**Epiandrosterone sulfate**

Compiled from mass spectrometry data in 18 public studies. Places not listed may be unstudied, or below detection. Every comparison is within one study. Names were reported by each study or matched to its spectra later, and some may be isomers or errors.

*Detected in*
• blood plasma (Homo sapiens): 12 studies
• urine (Homo sapiens): 3 studies
• blood serum (Homo sapiens): 2 studies
• feces (Homo sapiens): 2 studies
• red blood cells (Homo sapiens): 1 study
• feces (microbial community with Homo sapiens): 1 study

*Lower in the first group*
• obese with neuropathy vs lean controls [blood plasma of obese adults vs blood plasma of lean adults without neuropathy]: 1.7-fold (n=43)